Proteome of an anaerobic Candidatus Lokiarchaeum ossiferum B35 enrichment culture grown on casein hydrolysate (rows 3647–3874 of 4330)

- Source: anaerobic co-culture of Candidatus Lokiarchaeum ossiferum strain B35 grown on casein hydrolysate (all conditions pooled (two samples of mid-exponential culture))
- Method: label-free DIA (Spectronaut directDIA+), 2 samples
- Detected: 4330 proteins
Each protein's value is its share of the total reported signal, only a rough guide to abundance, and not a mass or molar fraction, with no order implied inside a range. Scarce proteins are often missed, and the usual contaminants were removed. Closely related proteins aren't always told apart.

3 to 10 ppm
BGHNGLKD00011 (hypothetical protein); BGHNGLKD00873 (Bifunctional NAD(P)H-hydrate repair enzyme Nnr); BGHNGLKD02525 (Regulatory protein AtoC); BGHNGLKD02809 (Flagellum-specific ATP synthase); BGHNGLKD02994 (hypothetical protein); BGHNGLKD03156 (Transcription elongation factor GreA); DGCBBPAI00217 (hypothetical protein); DGCBBPAI00403 (GTP 3',8-cyclase); DGCBBPAI00428 (hypothetical protein); DGCBBPAI00437 (hypothetical protein).
DGCBBPAI00500 (hypothetical protein); DGCBBPAI00503 (Ribosome maturation factor RimP); DGCBBPAI00580 (Cell division ATP-binding protein FtsE); DGCBBPAI00673 (Cytochrome c3); DGCBBPAI00700 (Glutathione transport system permease protein GsiC); DGCBBPAI00722 (Heme chaperone HemW); DGCBBPAI00769 (Putative pre-16S rRNA nuclease); DGCBBPAI00774 (ATP-dependent DNA helicase Rep); DGCBBPAI00886 (Putative prophage major tail sheath protein); DGCBBPAI00906 (Trans-4-hydroxy-L-proline dehydratase).
DGCBBPAI00971 (hypothetical protein); DGCBBPAI00976 (Long-chain-fatty-acid--CoA ligase); DGCBBPAI01012 (queuosine precursor transporter); DGCBBPAI01014 (hypothetical protein); DGCBBPAI01034 (hypothetical protein); DGCBBPAI01089 (hypothetical protein); DGCBBPAI01229 (hypothetical protein); DGCBBPAI01303 (Exodeoxyribonuclease 7 large subunit); DGCBBPAI01399 (hypothetical protein); DGCBBPAI01412 (hypothetical protein).
DGCBBPAI01468 (Chaperone protein DnaJ); DGCBBPAI01547 (hypothetical protein); DGCBBPAI01565 (hypothetical protein); DGCBBPAI01703 (Sulfur carrier protein FdhD); DGCBBPAI01716 (hypothetical protein); DGCBBPAI01726 (Cobalt-precorrin-5B C(1)-methyltransferase); DGCBBPAI01735 (Beta-barrel assembly-enhancing protease); DGCBBPAI01742 (Oxygen regulatory protein NreC); DGCBBPAI01859 (PCP degradation transcriptional activation protein); DGCBBPAI01860 (hypothetical protein).
DGCBBPAI01890 (hypothetical protein); DGCBBPAI01939 (hypothetical protein); DGCBBPAI01955 (Tyrosine recombinase XerC); DGCBBPAI01972 (hypothetical protein); DGCBBPAI02036 (Cell division coordinator CpoB); DGCBBPAI02074 (hypothetical protein); DGCBBPAI02166 (hypothetical protein); DGCBBPAI02320 (hypothetical protein); DGCBBPAI02384 (UDP-N-acetylglucosamine 2-epimerase); DGCBBPAI02418 (Secretory immunoglobulin A-binding protein EsiB).
DGCBBPAI02450 (hypothetical protein); DGCBBPAI02505 (Fumarate reductase flavoprotein subunit); DGCBBPAI02548 (hypothetical protein); DGCBBPAI02647 (Thioredoxin reductase); DGCBBPAI02732 (hypothetical protein); DGCBBPAI02747 (7-carboxy-7-deazaguanine synthase); DGCBBPAI02846 (Periplasmic); DGCBBPAI02851 (Ribose import ATP-binding protein RbsA); DGCBBPAI02859 (hypothetical protein); DGCBBPAI02875 (hypothetical protein).
DGCBBPAI02948 (putative tRNA-dihydrouridine synthase); DGCBBPAI03041 (putative ABC transporter ATP-binding protein); DGCBBPAI03161 (hypothetical protein); DGCBBPAI03192 (hypothetical protein); DGCBBPAI03259 (hypothetical protein); GNAMCCOK00090 (hypothetical protein); GNAMCCOK00127 (hypothetical protein); GNAMCCOK00214 (hypothetical protein); GNAMCCOK00249 (hypothetical protein); GNAMCCOK00267 (hypothetical protein).
GNAMCCOK00277 (hypothetical protein); GNAMCCOK00297 (hypothetical protein); GNAMCCOK00310 (Nitric oxide reductase FlRd-NAD(+) reductase); GNAMCCOK00388 (hypothetical protein); GNAMCCOK00393 (Hydroxyacylglutathione hydrolase); GNAMCCOK00431 (NAD-dependent protein deacylase 2); GNAMCCOK00491 (hypothetical protein); GNAMCCOK00531 (hypothetical protein); GNAMCCOK00539 (hypothetical protein); GNAMCCOK00570 (hypothetical protein).
GNAMCCOK00611 (hypothetical protein); GNAMCCOK00641 (hypothetical protein); GNAMCCOK00653 (hypothetical protein); GNAMCCOK00676 (hypothetical protein); GNAMCCOK00757 (Carbamoyl-phosphate synthase small chain); GNAMCCOK00939 (hypothetical protein); GNAMCCOK00980 (hypothetical protein); GNAMCCOK01035 (hypothetical protein); GNAMCCOK01038 (hypothetical protein); GNAMCCOK01059 (hypothetical protein).
GNAMCCOK01093 (hypothetical protein); GNAMCCOK01096 (hypothetical protein); GNAMCCOK01103 (hypothetical protein); GNAMCCOK01140 (hypothetical protein); GNAMCCOK01190 (hypothetical protein); GNAMCCOK01222 (hypothetical protein); GNAMCCOK01243 (hypothetical protein); GNAMCCOK01271 (hypothetical protein); GNAMCCOK01402 (hypothetical protein); GNAMCCOK01426 (Transcription initiation factor IIB).
GNAMCCOK01432 (L-threonine 3-dehydrogenase); GNAMCCOK01439 (hypothetical protein); GNAMCCOK01446 (hypothetical protein); GNAMCCOK01456 (Isopropylmalate/citramalate isomerase large subunit); GNAMCCOK01467 (hypothetical protein); GNAMCCOK01468 (Phosphopantetheine adenylyltransferase); GNAMCCOK01478 (hypothetical protein); GNAMCCOK01480 (putative transaldolase); GNAMCCOK01490 (hypothetical protein); GNAMCCOK01491 (hypothetical protein).
GNAMCCOK01515 (hypothetical protein); GNAMCCOK01569 (hypothetical protein); GNAMCCOK01591 (Protein); GNAMCCOK01640 (hypothetical protein); GNAMCCOK01746 (Acetylornithine deacetylase); GNAMCCOK01853 (hypothetical protein); GNAMCCOK01864 (RNA 3'-terminal phosphate cyclase); GNAMCCOK01906 (hypothetical protein); GNAMCCOK01915 (hypothetical protein); GNAMCCOK01917 (tRNA-2-methylthio-N(6)-dimethylallyladenosine synthase).
GNAMCCOK01919 (hypothetical protein); GNAMCCOK01922 (hypothetical protein); GNAMCCOK01939 (hypothetical protein); GNAMCCOK01972 (hypothetical protein); GNAMCCOK01977 (Release factor glutamine methyltransferase); GNAMCCOK02006 (hypothetical protein); GNAMCCOK02037 (hypothetical protein); GNAMCCOK02061 (hypothetical protein); GNAMCCOK02104 (hypothetical protein); GNAMCCOK02212 (hypothetical protein).
GNAMCCOK02238 (hypothetical protein); GNAMCCOK02262 (Carbamoyl-phosphate synthase small chain); GNAMCCOK02278 (manganese-dependent inorganic pyrophosphatase); GNAMCCOK02296 (hypothetical protein); GNAMCCOK02311 (hypothetical protein); GNAMCCOK02359 (hypothetical protein); GNAMCCOK02426 (hypothetical protein); GNAMCCOK02453 (Choline trimethylamine-lyase activating enzyme); GNAMCCOK02476 (hypothetical protein); GNAMCCOK02527 (Methyl sulfide methyltransferase-associated sensor).
GNAMCCOK02556 (hypothetical protein); GNAMCCOK02683 (RIO-type serine/threonine-protein kinase Rio1); GNAMCCOK02712 (hypothetical protein); GNAMCCOK02744 (hypothetical protein); GNAMCCOK02775 (Elongation factor Tu); GNAMCCOK02808 (hypothetical protein); GNAMCCOK02877 (3',5'-cyclic adenosine monophosphate phosphodiesterase CpdA); GNAMCCOK02926 (hypothetical protein); GNAMCCOK02964 (Thymidylate synthase); GNAMCCOK02978 (hypothetical protein).
GNAMCCOK02992 (tRNA-5-methyluridine(54) 2-sulfurtransferase); GNAMCCOK02995 (3-hydroxypropionyl-coenzyme A dehydratase); GNAMCCOK03000 (hypothetical protein); GNAMCCOK03027 (Chromosome partition protein Smc); GNAMCCOK03050 (3'-5' exonuclease DinG); GNAMCCOK03054 (Ribokinase); GNAMCCOK03124 (hypothetical protein); GNAMCCOK03137 (Deglycase PfpI); GNAMCCOK03146 (hypothetical protein); GNAMCCOK03148 (hypothetical protein).
GNAMCCOK03274 (hypothetical protein); GNAMCCOK03281 (hypothetical protein); GNAMCCOK03291 (hypothetical protein); GNAMCCOK03306 (hypothetical protein); GNAMCCOK03366 (hypothetical protein); GNAMCCOK03378 (hypothetical protein); GNAMCCOK03386 (Homoserine kinase); GNAMCCOK03420 (Vitamin B12 import ATP-binding protein BtuD); GNAMCCOK03421 (Vitamin B12 import ATP-binding protein BtuD); GNAMCCOK03427 (tRNA sulfurtransferase).
GNAMCCOK03439 (hypothetical protein); GNAMCCOK03443 (hypothetical protein); GNAMCCOK03445 (hypothetical protein); GNAMCCOK03452 (putative methanogenesis regulatory protein FilR2); GNAMCCOK03456 (hypothetical protein); GNAMCCOK03504 (hypothetical protein); GNAMCCOK03685 (Shikimate dehydrogenase (NADP(+))); GNAMCCOK03699 (hypothetical protein); GNAMCCOK03704 (hypothetical protein); GNAMCCOK03727 (hypothetical protein).
GNAMCCOK03729 (hypothetical protein); GNAMCCOK03788 (hypothetical protein); GNAMCCOK03798 (2,3-bisphosphoglycerate-dependent phosphoglycerate mutase); GNAMCCOK03813 (hypothetical protein); GNAMCCOK03818 (hypothetical protein); GNAMCCOK03902 (hypothetical protein); GNAMCCOK03939 (hypothetical protein); GNAMCCOK03947 (hypothetical protein); GNAMCCOK03954 (1,4-alpha-glucan branching enzyme); GNAMCCOK03975 (hypothetical protein).
GNAMCCOK04010 (hypothetical protein); GNAMCCOK04135 (hypothetical protein); GNAMCCOK04142 (hypothetical protein); GNAMCCOK04146 (hypothetical protein); GNAMCCOK04147 (hypothetical protein); GNAMCCOK04193 (hypothetical protein); GNAMCCOK04222 (hypothetical protein); GNAMCCOK04225 (Glutamate--cysteine ligase); GNAMCCOK04234 (hypothetical protein); GNAMCCOK04305 (hypothetical protein).
GNAMCCOK04311 (hypothetical protein); GNAMCCOK04312 (hypothetical protein); GNAMCCOK04329 (hypothetical protein); GNAMCCOK04348 (Undecaprenyl-phosphate 4-deoxy-4-formamido-L-arabinose transferase); GNAMCCOK04379 (hypothetical protein); GNAMCCOK04430 (hypothetical protein); GNAMCCOK04437 (hypothetical protein); GNAMCCOK04439 (hypothetical protein); GNAMCCOK04493 (putative thymidylate kinase); GNAMCCOK04505 (hypothetical protein).
GNAMCCOK04515 (hypothetical protein); GNAMCCOK04553 (hypothetical protein); GNAMCCOK04560 (hypothetical protein); GNAMCCOK04725 (hypothetical protein); GNAMCCOK04749 (Nitrilase); GNAMCCOK04753 (hypothetical protein); GNAMCCOK04767 (Beta-galactosidase); GNAMCCOK04777 (hypothetical protein); GNAMCCOK04783 (hypothetical protein); GNAMCCOK04794 (hypothetical protein).
GNAMCCOK04825 (hypothetical protein); GNAMCCOK04955 (hypothetical protein); GNAMCCOK04965 (hypothetical protein); GNAMCCOK05053 (Acetate--CoA ligase); GNAMCCOK05102 (hypothetical protein); GNAMCCOK05103 (hypothetical protein); GNAMCCOK05122 (hypothetical protein); GNAMCCOK05141 (hypothetical protein).